orf19.10441 (PH domain-containing protein), Candida albicans

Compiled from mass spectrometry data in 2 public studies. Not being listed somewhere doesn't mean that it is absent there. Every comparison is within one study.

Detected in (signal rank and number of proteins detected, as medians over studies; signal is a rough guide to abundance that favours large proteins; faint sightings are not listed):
- cultured cells  rank 450 of 3300 (1 study)
- bone marrow-derived macrophages (Mus musculus with Candida albicans)  rank 3200 of 9300 (1 study)

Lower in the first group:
- Spider medium vs YNB minimal medium, in Candida albicans SC5314 cells: 1.8-fold (n=4)